== Mus musculus Map4k4 (Mitogen-activated protein kinase kinase kinase kinase 4) [P97820] ==

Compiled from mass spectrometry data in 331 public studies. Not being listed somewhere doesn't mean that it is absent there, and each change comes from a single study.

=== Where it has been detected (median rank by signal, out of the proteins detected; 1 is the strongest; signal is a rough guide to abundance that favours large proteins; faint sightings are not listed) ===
• spinal cord stem cell cultures [#380 of 4900 (1 study)]
• induced regulatory T cells [#540 of 3800 (1 study)]
• cortical neurons (Mus musculus with West Nile virus) [#640 of 4800 (1 study)]
• cardiac endothelial cells [#440 of 2100 (1 study)]
• embryonic cerebral cortex [#760 of 6200 (2 studies, 530 to 1000)]
• Hepa 1-6 cells [#900 of 7800 (1 study)]
• spinal cord neural stem cells [#790 of 5400 (1 study)]
• neural stem cells [#680 of 4000 (3 studies, 570 to 2000)]
• embryo head [#1100 of 7400 (1 study)]
• liver sinusoidal endothelial cells [#1100 of 6500 (1 study)]
• posterior presomitic mesoderm [#1300 of 7400 (1 study)]
• neocortex [#1100 of 5100 (1 study)]
• anterior presomitic mesoderm [#1400 of 7500 (1 study)]
• ML-1 cells [#1300 of 7000 (1 study)]
• neural progenitor cells [#1100 of 4600 (2 studies)]
• cortical neurons [#1200 of 5800 (6 studies, 660 to 1600)]
• activated CD4+ T cells [#1200 of 4600 (2 studies, 930 to 1500)]
• NSC-34 cells [#1400 of 6300 (1 study)]
• liver endothelial cells [#1100 of 4100 (1 study)]
• mesangial cells [#1100 of 3500 (1 study)]
• hypothalamus [#1400 of 6300 (3 studies, 910 to 3000)]
• somites [#1600 of 7500 (1 study)]
• naive CD4+ T cells [#1200 of 4200 (2 studies, 1200 to 1300)]
• cortical astrocytes [#1500 of 6500 (1 study)]
• glomerular endothelial cells [#1300 of 4000 (1 study)]
• skin [#1500 of 5100 (2 studies, 540 to 2500)]
• E0771 cells [#1700 of 6000 (1 study)]
• LLC cells [#1600 of 5500 (1 study)]
• B16 cells [#1600 of 5600 (1 study)]
• pericytes [#1600 of 5000 (1 study)]
• osteoclasts [#1400 of 3400 (1 study)]
• B16-F10 cells [#2000 of 7400 (1 study)]
• subcutaneous adipose tissue [#1900 of 6200 (2 studies, 330 to 3400)]
• muscle satellite cells [#1200 of 2700 (1 study)]
• primary neurons [#2300 of 9200 (1 study)]
• cerebral cortex [#2000 of 6700 (8 studies, middle half 1500 to 3300)]
• lung fibroblasts [#2000 of 7100 (1 study)]
• blood myeloid cells [#1900 of 6000 (1 study)]
• spermatogonia [#1900 of 5900 (2 studies, 1700 to 2000)]
• Th17 cells [#1700 of 4600 (2 studies, 1200 to 2200)]
• heart [#1700 of 4900 (7 studies, 560 to 2400)]
• pluripotent stem cells [#2200 of 7000 (1 study)]
• tail tendon [#1200 of 2300 (1 study)]
• inhibitory forebrain neurons [#1600 of 3800 (1 study)]
• spinal cord macrophages [#2400 of 8400 (1 study)]
• podocytes [#2000 of 5500 (2 studies, 1800 to 2100)]
• mast cells [#2200 of 6600 (1 study)]
• striatum [#2300 of 7200 (4 studies, 1500 to 2600)]
• visceral adipose tissue [#2200 of 6300 (2 studies, 1100 to 3200)]
• Purkinje cells [#1400 of 2600 (1 study)]
• glomeruli [#2700 of 9700 (1 study)]
• NIH-3T3 cells [#2200 of 6200 (4 studies, 1700 to 2900)]
• activated splenocytes [#2000 of 5000 (1 study)]
• sciatic nerve [#2200 of 6400 (3 studies, 1500 to 3600)]
• cerebellum [#2200 of 6300 (6 studies, 1600 to 3800)]
• Neuro-2a cells [#2300 of 6900 (3 studies, 2000 to 4000)]
• CGR8 cells [#2200 of 6000 (1 study)]
• hippocampal neurons [#2500 of 8000 (1 study)]
• neuroblastoma tumor [#2600 of 8200 (2 studies, 2100 to 3100)]
• cortico-hippocampal neurons [#1800 of 3800 (1 study)]
• hippocampus [#2400 of 6500 (11 studies, middle half 1900 to 3300)]
• Th2 cells [#2500 of 7200 (2 studies, 2000 to 3000)]
• forebrain [#2600 of 7600 (1 study)]
• CD8+ T cells [#2500 of 6800 (10 studies, middle half 2200 to 3800)]
• cardiac outflow tract [#2400 of 6200 (1 study)]
• T cells [#2400 of 6100 (3 studies, 2100 to 2700)]
• tenocytes [#2400 of 6200 (1 study)]
• MEF cells [#2200 of 5100 (1 study)]
• bEnd.3 cells [#2300 of 5300 (2 studies, 1800 to 2800)]
• iKras PDAC cells [#2200 of 5100 (1 study)]
• pancreas [#2800 of 7900 (1 study)]
• embryonic fibroblasts [#2500 of 6500 (16 studies, middle half 2100 to 3100)]
• frontal cortex [#2300 of 5400 (2 studies, 2300 to 2400)]
• primary myoblasts [#2200 of 5000 (2 studies, 2100 to 2400)]
• embryonic stem cells [#2300 of 5000 (22 studies, middle half 1900 to 2700)]
• glomerulus [#2100 of 4200 (3 studies, 1800 to 3800)]
• bone marrow inflammatory monocytes [#2600 of 6700 (1 study)]
• lung [#2600 of 6300 (13 studies, middle half 1800 to 3200)]
• full-grown oocytes [#1900 of 3400 (1 study)]
• right ventricle [#2300 of 5100 (1 study)]
• C2C12 cells [#2800 of 7200 (1 study)]
• kidney glomerulus [#3100 of 8800 (1 study)]
• naive CD8+ T cells [#2300 of 4700 (2 studies, 1700 to 2800)]
• right atrium [#2400 of 5500 (1 study)]
• 3T3-L1 adipocytes [#1800 of 3000 (1 study)]
• aorta [#2300 of 4800 (1 study)]
• left atrium [#2500 of 5500 (1 study)]
• brainstem [#2300 of 5000 (2 studies, 1100 to 3600)]
• muscle stem cells [#2600 of 5900 (2 studies, 2400 to 2800)]
• bone marrow monocytes [#2100 of 4100 (1 study)]
• preosteoclasts [#2500 of 5600 (1 study)]
• spinal cord [#2500 of 5300 (2 studies, 1100 to 3900)]
• C2C12 myotubes [#2500 of 5400 (2 studies)]
• skeletal muscle [#2400 of 5100 (2 studies, 2300 to 2500)]
• bone marrow neutrophils [#2200 of 4200 (1 study)]
• γδT17 cells [#2700 of 6100 (1 study)]
• mIMCD-3 cells [#2500 of 5100 (2 studies, 2400 to 2600)]
• lymph node T cells [#2900 of 7000 (1 study)]
• left ventricle [#2500 of 5100 (2 studies, 2200 to 2800)]
• CD4+ T cells [#2900 of 7100 (7 studies, 1400 to 4800)]
• dorsal root ganglion [#2900 of 6600 (2 studies, 1400 to 4300)]
• diaphragm [#2800 of 6100 (1 study)]
• mixed forebrain culture [#2000 of 3300 (1 study)]
• lung tumor [#2500 of 5000 (2 studies, 1700 to 3300)]
• MutuDC cells [#2900 of 6400 (1 study)]
• gastruloids [#2500 of 5000 (1 study)]
• kidney [#3000 of 6800 (5 studies, 2100 to 4100)]
• lung neutrophils [#2300 of 4000 (2 studies, 2000 to 2500)]
• testis [#3000 of 6600 (6 studies, 2100 to 5700)]
• skin fibroblasts [#2700 of 5400 (1 study)]
• microglia [#3000 of 6700 (6 studies, 2600 to 5600)]
• fibroblasts [#3000 of 6400 (2 studies, 2800 to 3200)]
• cancer-associated fibroblasts [#2800 of 5500 (1 study)]
• thalamus [#3500 of 8800 (1 study)]
• brown adipose tissue [#2800 of 5700 (4 studies, 1100 to 3100)]
• brain [#2900 of 6100 (19 studies, middle half 1400 to 3700)]
• N9 microglia [#3000 of 6300 (1 study)]
• immortalized bone marrow-derived macrophages [#2900 of 5700 (2 studies, 2300 to 3400)]
• retina [#2900 of 5900 (4 studies, 2600 to 3100)]
• cultured microglia [#3200 of 7000 (1 study)]
• late 2-cell embryo [#2800 of 5200 (2 studies, 2500 to 3000)]
• MH22a cells [#3100 of 6300 (1 study)]
• J774A.1 cells [#3000 of 5900 (1 study)]
• brain endothelial cells [#2900 of 5500 (3 studies, 2000 to 5000)]
• LM3 cells [#3100 of 5800 (1 study)]
• epididymal white adipose tissue [#3000 of 5500 (2 studies, 2000 to 4000)]
• activated B cells [#3600 of 7800 (2 studies, 2700 to 4500)]
• bone marrow-derived macrophages [#3300 of 6300 (6 studies, 1400 to 4300)]
• cardiomyocytes [#3200 of 5800 (2 studies, 3000 to 3500)]
• fetal liver HSPCs [#2600 of 3800 (1 study)]
• B cells [#3500 of 6800 (2 studies, 3300 to 3800)]
• quadriceps muscle [#2800 of 4000 (1 study)]
• calvarial osteoblasts [#3000 of 4800 (1 study)]
• late 1-cell embryo [#3100 of 5200 (2 studies, 3100 to 3200)]
• kidney tubules [#3300 of 5600 (1 study)]
• alveolar macrophages [#2800 of 4000 (1 study)]
• liver [#3600 of 6500 (7 studies, 400 to 6100)]
• gonadal white adipocytes [#3900 of 7600 (1 study)]
• ovary [#3700 of 6900 (2 studies, 3200 to 4100)]
• IMG microglial cells [#3900 of 7700 (2 studies, 3700 to 4100)]
• corpus callosum [#3000 of 4500 (1 study)]
• BMA3.1A7 cells [#3300 of 5500 (1 study)]
• prefrontal cortex [#3500 of 6200 (3 studies, 1900 to 3900)]
• heart left ventricle [#2900 of 4200 (1 study)]
• BV-2 cells [#3800 of 7100 (2 studies, 3500 to 4100)]
• RAW264.7 cells [#3600 of 6200 (1 study)]
• pancreatic cancer cells [#3900 of 7100 (1 study)]
• cytotoxic T cells [#3700 of 6600 (3 studies, 2800 to 4600)]
• hepatoma cells [#4300 of 8600 (1 study)]
• thoracic aorta [#4100 of 7900 (1 study)]
• gonadal adipose tissue [#3800 of 6400 (1 study)]
• thymus [#4300 of 7900 (2 studies, 4000 to 4600)]
• pancreatic epithelial cells [#3600 of 5400 (1 study)]
• adipose tissue [#4000 of 6500 (1 study)]
• subcutaneous white adipose tissue [#3900 of 5900 (2 studies, 3500 to 4300)]
• spleen [#4800 of 8200 (6 studies, 2700 to 6000)]
• MIN6 cells [#5000 of 8300 (1 study)]

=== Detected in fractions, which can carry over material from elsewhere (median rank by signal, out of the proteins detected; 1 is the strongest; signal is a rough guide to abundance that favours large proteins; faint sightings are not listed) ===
• dermal microvascular endothelial cells, extracellular vesicles [#120 of 3300 (1 study)]
• B16-F1R2 cells, extracellular vesicles [#100 of 1500 (1 study)]
• B16-F10 cells, extracellular vesicles [#120 of 1500 (1 study)]
• B16-F1 cells, extracellular vesicles [#210 of 1500 (1 study)]
• TKE2 cells, extracellular vesicles [#220 of 1200 (1 study)]
• cytotoxic T cells, extracellular vesicles [#270 of 1500 (1 study)]
• T-cell blasts, exosomes [#480 of 3100 (1 study)]
• T-cell blasts, T-cell immunological synaptosomes [#600 of 3300 (1 study)]
• embryonic fibroblasts, membranes [#740 of 3700 (1 study)]
• MC38 cells, culture medium [#510 of 1800 (1 study)]
• SCLC cells, extracellular vesicles [#620 of 2300 (1 study)]
• brain endothelial cells, extracellular vesicles [#1000 of 4900 (1 study)]
• striatum, synaptosomes [#1300 of 7800 (1 study)]
• hippocampus, synaptosomes [#1700 of 8100 (1 study)]
• cerebral cortex, synaptoneurosomes [#1800 of 8600 (1 study)]
• pluripotent stem cells, chromatin [#1600 of 5600 (1 study)]
• cerebral cortex, synaptosomes [#1900 of 8100 (1 study)]
• hippocampus, cytosol [#2000 of 7800 (1 study)]
• heart left ventricle, soluble fraction [#1700 of 5500 (1 study)]
• embryonic stem cells, nucleus [#1900 of 6700 (1 study)]
• cerebral cortex, cytosol [#2300 of 8200 (1 study)]

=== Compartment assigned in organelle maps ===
• plasma membrane (UniProt gives cytoplasm) [E14TG2a cells]

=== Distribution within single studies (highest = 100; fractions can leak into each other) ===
• mesangial cells 100, glomerular endothelial cells 72, podocytes 29
• cultured microglia 100, BV-2 cells 58, microglia 31
• brain 100, kidney 49, liver 43
• fractions of 4T1 cells: small extracellular vesicles 100, blebbisomes 10, motile vesicles 8, large extracellular vesicles 8, down to 2800 g pellet 3

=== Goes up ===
• TLR9 ligand added vs none, in wild-type B cells stimulated with anti-IgM and anti-CD40 [splenic CD23+ B cells from mice, purified and stimulated in vitro]: 1.4x (n=4)
• TLR9 ligand added vs none, in Rock1 knockout B cells stimulated with anti-IgM and anti-CD40 [splenic CD23+ B cells from mice, purified and stimulated in vitro]: 1.6x (n=4)
• high-fat diet vs normal chow diet [interscapular brown adipose tissue of mice]: 1.4x (n=4)
• Lrrc58 siRNA B vs scramble siRNA [primary hepatocytes isolated from mouse liver, cultured]: 1.5x (n=5)
• sepsis-associated acute kidney injury vs sepsis without kidney injury, both 24 h after LPS [kidney of adult male C57BL/6 mice]: 2.7x (n=6)
• CDAHFD vs regular chow [liver of mice]: 1.5x (n=6)
• CCl4 vs olive oil control [liver of male C57BL/6 mice]: 2.1x (n=3)
• hepatocyte-specific Atg7 knockout vs control [cytoplasmic fraction of livers from 3-month-old C57BL/6 mice]: 3.1x
• hepatocyte Atg7 knockout with p62 S351A vs control [cytoplasmic fraction of livers from 3-month-old C57BL/6 mice]: 2.9x
• E15.5 vs E14 [neocortex lysate of CD-1 mice]: 1.6x (n=3)
• cerulein-induced acute pancreatitis vs sham [pancreas of mice]: 1.7x (n=6)
• LPS (24 h) vs untreated [mouse RAW 264.7 macrophage cells]: 2x (n=3)
• hypoxia vs normoxia, wild type [murine T cells]: 1.5x (n=4)

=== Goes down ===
• trametinib plus nintedanib (3 days) vs untreated [secreted proteins in concentrated culture supernatant of mouse 9091 pancreatic cancer cells]: quantified only in 9091 control (n=3)
• trametinib plus nintedanib (7 days) vs untreated [secreted proteins in concentrated culture supernatant of mouse 9091 pancreatic cancer cells]: 1.9x (n=3)
• activated vs naive [primary B cells from mouse lymph nodes]: 3.2x (n=3)
• anti-CD40 (40 h) vs naive [B cells purified from lymph nodes of adult C57BL/6 mice]: 1.8x (n=3)
• anti-CD40 + IL-4 (40 h) vs naive [B cells purified from lymph nodes of adult C57BL/6 mice]: 2.4x (n=3)
• anti-IgM (40 h) vs naive [B cells purified from lymph nodes of adult C57BL/6 mice]: 2.9x (n=3)
• anti-IgM + anti-CD40 + IL-4 (40 h) vs naive [B cells purified from lymph nodes of adult C57BL/6 mice]: 4.4x (n=3)
• anti-IgM + IL-4 (40 h) vs naive [B cells purified from lymph nodes of adult C57BL/6 mice]: 4.6x (n=3)
• blastocyst vs full-grown oocyte [blastocysts from C57BL/6J female x PWK/PhJ male mice, cultured in vitro from 8-cell embryos vs full-grown oocytes of C57BL/6J female mice]: quantified only in Full-grown oocyte (n=2)
• Candida albicans infection (5 days) vs PBS injection [flow-sorted bone marrow neutrophils of adult mice]: 1.6x (n=3)
• 4 weeks vs 1 week of age [brain of C57BL/6J mice]: 1.7x (n=9)
• CD3/CD28 activation for 48 h vs non-stimulated, empty vector [primary CD4+ T cells from mice transduced with an empty vector]: 1.6x (n=4)
• Ant2 knockout vs wild type [CD8 T cells from spleen of mice]: quantified only in Wild type (n=5)
• wild-type C. rodentium-attached cells (6 dpi) vs uninfected [EpCAM+ colonic epithelial cells sorted from distal colon of C57BL/6 mice]: 1.8x (n=3)
• CRM12 C. rodentium-attached cells (6 dpi) vs uninfected [EpCAM+ colonic epithelial cells sorted from distal colon of C57BL/6 mice]: 1.9x (n=3)
• 48 h of epiblast-like cell induction vs untreated [mouse embryonic stem cells (E14TG2a) differentiated towards epiblast-like cells]: 1.6x (n=4)
• epiblast-like cells (48 h differentiation) vs naive embryonic stem cells, both wild type [epiblast-like cells differentiated for 48 h from mouse J1 embryonic stem cells vs naive mouse J1 embryonic stem cells cultured in 2i/LIF]: 2x (n=3)
• 120 h vs 0 h [mouse embryonic stem cell-derived gastruloids]: 2.5x (n=3)
• 4 weeks vs 1 week of age [kidney of C57BL/6J mice]: 1.5x (n=10)
• NPLC0393 vs no NPLC0393, both with CCl4 [liver of male C57BL/6 mice]: 1.6x (n=3)
• APP NL-G-F knock-in vs wild type, 12 months old [CD11b-positive microglia isolated from cerebrum of mice]: 1.8x (n=3)
• 4F mini-oocytes (day 21) vs in vivo fully grown oocytes [oocyte-like cells (mini-oocytes) induced in culture from mouse embryonic stem cells vs fully grown oocytes collected from ovaries of mice]: 2.1x (n=3)
• 8F mini-oocytes (day 21) vs in vivo fully grown oocytes [oocyte-like cells (mini-oocytes) induced in culture from mouse embryonic stem cells vs fully grown oocytes collected from ovaries of mice]: 1.9x (n=3)
• ERK inhibitor (24 h) vs DMSO [primary myoblasts isolated from mouse gastrocnemius muscle and expanded in culture]: 2.2x (n=3)

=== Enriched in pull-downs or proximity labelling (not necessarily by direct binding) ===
• Myc-BirA*-TRIM9 deltaRING pull-down vs Myc-BirA* alone [streptavidin pull-downs of biotinylated proteins from cultured mouse embryonic cortical neurons]: 2.4x (n=2)
• Myc-BirA*-TRIM67 deltaRING pull-down vs Myc-BirA* alone [streptavidin pull-downs of biotinylated proteins from cultured mouse embryonic cortical neurons]: 2.1x (n=2)
• PSD95 intrabody-TurboID vs control TurboID, AppNL-G-F mice, 1 month [biotinylated proteins captured from hippocampal CA1 pyramidal neurons of mice]: 2.4x (n=4)

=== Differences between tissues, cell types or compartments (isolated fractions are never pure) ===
• MoVes vs small EVs [extracellular vesicles from mouse 4T1 breast cancer cells]: 10x lower (n=3)
• cerebellum vs frontal cortex [Mus musculus]: 1.7x higher (n=8)
• BFP-positive vs reporter-negative cells [FACS-sorted cells from mouse embryonic stem cell-derived gastruloids]: 1.8x higher (n=3)
• kidney vs brain [Mus musculus]: 1.9x lower (n=2)
• kidney vs brain [Mus musculus]: 2.1x lower (n=2)
• liver vs brain [Mus musculus]: 2.4x lower (n=2)
• lung vs liver, ZT10 [Mus musculus nuclear extract]: quantified only in Lung ZT10 (n=3)
• podocytes vs endothelial cells [Mus musculus]: 2.1x lower (n=5)
• TIS vs parental cell lysate [Mus musculus T-cell blasts]: 26x higher (n=3)
• exosomes vs parental cell lysate [Mus musculus T-cell blasts]: 59x higher (n=3)
• TIS vs parental cell lysate [Mus musculus T-cell blasts]: 50x higher (n=3)
• exosomes vs parental cell lysate [Mus musculus T-cell blasts]: 44x higher (n=3)

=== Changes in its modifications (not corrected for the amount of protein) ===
• S549 phosphorylation (P97820): insulin stimulation vs no insulin, both untreated [3T3-L1 adipocytes differentiated in culture from fibroblasts]: 2.2x lower (n=4)
• S549 phosphorylation (P97820): 72 h of epiblast-like cell induction vs untreated [mouse embryonic stem cells (E14TG2a) differentiated towards epiblast-like cells]: 2.3x lower (n=4)
• S556 phosphorylation (P97820): dexamethasone vs untreated, both insulin-stimulated [mouse 3T3-L1 adipocytes differentiated in culture]: 2.7x lower (n=4)
• S556 phosphorylation (P97820): TNF vs untreated, both insulin-stimulated [mouse 3T3-L1 adipocytes differentiated in culture]: 2.1x higher (n=4)
• S556 phosphorylation (P97820): 24 h of epiblast-like cell induction vs untreated [mouse embryonic stem cells (E14TG2a) differentiated towards epiblast-like cells]: 4.9x lower (n=4)
• S556 phosphorylation (P97820): 72 h of epiblast-like cell induction vs untreated [mouse embryonic stem cells (E14TG2a) differentiated towards epiblast-like cells]: 2.8x lower (n=4)
• S556 phosphorylation (P97820): day 3 vs day 1 after plating, Erk1 R84H [mouse NIH3T3 cell clones stably expressing human Erk1]: 8x lower (n=3)
• S556 phosphorylation (P97820): BVD-523 vs no inhibitor, Erk1 R84S, day 3 [mouse NIH3T3 cell clones stably expressing human Erk1]: 2.5x lower (n=3)
• S561 phosphorylation (P97820): BCNU and auranofin (2 h) vs untreated, both without insulin [3T3-L1 adipocytes differentiated in culture from fibroblasts]: 2.1x lower (n=4)
• S561 phosphorylation (P97820): 30 min of epiblast-like cell induction vs untreated [mouse embryonic stem cells (E14TG2a) differentiated towards epiblast-like cells]: 22x lower (n=4)
• S561 phosphorylation (P97820): 1 h of epiblast-like cell induction vs untreated [mouse embryonic stem cells (E14TG2a) differentiated towards epiblast-like cells]: 17x lower (n=4)
• S561 phosphorylation (P97820): 72 h of epiblast-like cell induction vs untreated [mouse embryonic stem cells (E14TG2a) differentiated towards epiblast-like cells]: 5.4x lower (n=4)
• S561 phosphorylation (P97820): high KCl (56 mM, 5 min) vs low KCl (5.6 mM, 5 min) [cultured hippocampal neurons from mouse embryos (DIV21)]: 1.6x lower (n=4)
• S616 phosphorylation (UID72233): 1 Gy X-rays vs unirradiated, 5 min after irradiation [mouse IB10 embryonic stem cells]: 1.6x lower (n=6)
• S619 phosphorylation (P97820): dexamethasone vs untreated, both unstimulated [mouse 3T3-L1 adipocytes differentiated in culture]: 2.6x lower (n=4)
• S621 phosphorylation (P97820): Fgfr2 lacking exon 18 overexpression vs GFP [mouse NMuMG mammary epithelial cells stably expressing the indicated construct]: 1.8x lower (n=4)
• S621 phosphorylation (P97820): Fgfr2 lacking exon 18 vs full-length Fgfr2 [mouse NMuMG mammary epithelial cells stably expressing the indicated construct]: 1.7x lower (n=4)
• S625 phosphorylation (P97820): dexamethasone vs untreated, both insulin-stimulated [mouse 3T3-L1 adipocytes differentiated in culture]: 2.5x lower (n=4)
• S625 phosphorylation (P97820): 4OHT induction of cRAF-ErT2 (2 h) vs non-induced, both with DMSO [Erk1-knockout, Erk2-null mouse embryonic stem cells expressing analogue-sensitive Erk2 Q103A and inducible cRAF-ErT2]: 1.5x lower (n=3)
• S629 phosphorylation (P97820): dexamethasone vs untreated, both insulin-stimulated [mouse 3T3-L1 adipocytes differentiated in culture]: 2.2x lower (n=4)
• S629 phosphorylation (P97820): TNF vs untreated, both insulin-stimulated [mouse 3T3-L1 adipocytes differentiated in culture]: 1.5x higher (n=4)
• S629 phosphorylation (P97820): dexamethasone vs untreated, both unstimulated [mouse 3T3-L1 adipocytes differentiated in culture]: 2.9x lower (n=4)
• S629 phosphorylation (P97820): 32 °C vs 37 °C, both in 350 mOsm/l medium [quiescent primary lung fibroblasts from mice, grown to confluence in culture]: 1.7x higher (n=2)
• S646 phosphorylation (P97820): insulin (100 nM, 10 min) vs no insulin, in control cells [mouse 3T3-L1 adipocytes differentiated in culture]: 1.9x higher (n=6)
• S646 phosphorylation (P97820): insulin (100 nM, 10 min) vs no insulin, in dexamethasone-treated cells [mouse 3T3-L1 adipocytes differentiated in culture]: 1.9x higher (n=4)
• S646 phosphorylation (P97820): insulin (100 nM, 10 min) vs no insulin, in TNF-treated cells [mouse 3T3-L1 adipocytes differentiated in culture]: 2.5x higher (n=4)
• S646 phosphorylation (P97820): insulin (100 nM, 10 min) vs no insulin, in MPQ-treated cells [mouse 3T3-L1 adipocytes differentiated in culture]: 1.8x higher (n=4); this study has 6 more such comparisons
• S646 phosphorylation (P97820): TrkC D240A;D242A knock-in vs wild type [cortex of 4-6 week-old mice]: 1.3x higher (n=4)
• S646 phosphorylation (P97820): HBSS starvation (1 h) vs fed DMEM, in ULK1-re-expressing cells [ULK1/ULK2 double knockout mouse embryonic fibroblasts]: 1.6x lower (n=5)
• S646 phosphorylation (P97820): Fgfr2 lacking exon 18 overexpression vs GFP [mouse NMuMG mammary epithelial cells stably expressing the indicated construct]: quantified only in GFP control (n=4)
• S646 phosphorylation (P97820): Fgfr2 lacking exon 18 vs full-length Fgfr2 [mouse NMuMG mammary epithelial cells stably expressing the indicated construct]: quantified only in Fgfr2-FL (n=4)
• S649 phosphorylation (P97820): dexamethasone vs untreated, both insulin-stimulated [mouse 3T3-L1 adipocytes differentiated in culture]: 4.5x lower (n=4)
• S668 phosphorylation (P97820): HBSS starvation (1 h) vs fed DMEM, in ULK1-re-expressing cells [ULK1/ULK2 double knockout mouse embryonic fibroblasts]: 2.2x lower (n=5)
• S794 phosphorylation (P97820): etoposide (0.5 µM, 4 h) vs untreated [mouse embryonic stem cells grown in SILAC medium]: 1.6x higher (n=2)
• S795 phosphorylation (P97820): dexamethasone vs untreated, both insulin-stimulated [mouse 3T3-L1 adipocytes differentiated in culture]: 1.8x lower (n=4)
• S795 phosphorylation (P97820): dexamethasone vs untreated, both unstimulated [mouse 3T3-L1 adipocytes differentiated in culture]: 2x lower (n=4)
• S805 phosphorylation (P97820): 32 °C vs 37 °C, both in 350 mOsm/l medium [quiescent primary lung fibroblasts from mice, grown to confluence in culture]: 1.5x lower (n=2)
• S824 phosphorylation (P97820): dexamethasone vs untreated, both insulin-stimulated [mouse 3T3-L1 adipocytes differentiated in culture]: 2.4x lower (n=4)
• S824 phosphorylation (P97820): dexamethasone vs untreated, both unstimulated [mouse 3T3-L1 adipocytes differentiated in culture]: 2.1x lower (n=4)
• S824 phosphorylation (P97820): HBSS starvation (1 h) vs fed DMEM, in ULK1-re-expressing cells [ULK1/ULK2 double knockout mouse embryonic fibroblasts]: 1.6x higher (n=5)
• S836 phosphorylation (P97820): insulin stimulation vs no insulin, both untreated [3T3-L1 adipocytes differentiated in culture from fibroblasts]: 3.1x lower (n=4)
• S836 phosphorylation (P97820): insulin (100 nM, 10 min) vs no insulin, in control cells [mouse 3T3-L1 adipocytes differentiated in culture]: 3.4x lower (n=6)
• S836 phosphorylation (P97820): 6 h of epiblast-like cell induction vs untreated [mouse embryonic stem cells (E14TG2a) differentiated towards epiblast-like cells]: 5.5x higher (n=4)
• S836 phosphorylation (P97820): 72 h of epiblast-like cell induction vs untreated [mouse embryonic stem cells (E14TG2a) differentiated towards epiblast-like cells]: 8.4x higher (n=4)
• S836 phosphorylation (P97820): 4OHT induction of cRAF-ErT2 (2 h) vs non-induced, both with DMSO [Erk1-knockout, Erk2-null mouse embryonic stem cells expressing analogue-sensitive Erk2 Q103A and inducible cRAF-ErT2]: 1.7x lower (n=3)
• S846 phosphorylation (P97820): antimycin A vs untreated, both insulin-stimulated [mouse 3T3-L1 adipocytes differentiated in culture]: 3.5x higher (n=4)
• S846 phosphorylation (P97820): etoposide (0.5 µM, 4 h) vs untreated [mouse embryonic stem cells grown in SILAC medium]: 1.9x higher (n=2)
• S846+S848 phosphorylation (P97820): TrkC D240A;D242A knock-in vs wild type [cortex of 4-6 week-old mice]: 1.3x lower (n=4)
• S891 phosphorylation (UID1513): 0.1 Gy X-rays vs unirradiated, 0.5 h after irradiation [mouse IB10 embryonic stem cells]: 1.5x higher (n=6)
• S891 phosphorylation (UID1513): 1 Gy X-rays vs unirradiated, 4 h after irradiation [mouse IB10 embryonic stem cells]: 1.6x higher (n=6)
• S894 phosphorylation (P97820): BCNU and auranofin (2 h) vs untreated, both stimulated with insulin [3T3-L1 adipocytes differentiated in culture from fibroblasts]: 2x higher (n=4)
• S894 phosphorylation (P97820): insulin stimulation vs no insulin, both untreated [3T3-L1 adipocytes differentiated in culture from fibroblasts]: 3.7x lower (n=4)
• S894 phosphorylation (P97820): insulin (100 nM, 10 min) vs no insulin, in MPQ-treated cells [mouse 3T3-L1 adipocytes differentiated in culture]: 2.6x lower (n=4)
• S894 phosphorylation (P97820): day 3 vs day 1 after plating, Erk1 R84H [mouse NIH3T3 cell clones stably expressing human Erk1]: 2.2x lower (n=3)
• S894 phosphorylation (P97820): BVD-523 vs no inhibitor, wild-type Erk1, day 3 [mouse NIH3T3 cell clones stably expressing human Erk1]: 2.5x lower (n=3)
• S894 phosphorylation (P97820): BVD-523 vs no inhibitor, Erk1 R84S, day 3 [mouse NIH3T3 cell clones stably expressing human Erk1]: 5.2x lower (n=3)
• S907 phosphorylation (P97820): HBSS starvation (1 h) vs fed DMEM, in ULK1-re-expressing cells [ULK1/ULK2 double knockout mouse embryonic fibroblasts]: 1.7x lower (n=5)
• T617 phosphorylation (P97820): 4OHT induction of cRAF-ErT2 (2 h) vs non-induced, both with DMSO [Erk1-knockout, Erk2-null mouse embryonic stem cells expressing analogue-sensitive Erk2 Q103A and inducible cRAF-ErT2]: 1.7x lower (n=3)
• T822 phosphorylation (P97820): dexamethasone vs untreated, both insulin-stimulated [mouse 3T3-L1 adipocytes differentiated in culture]: 2.9x lower (n=4)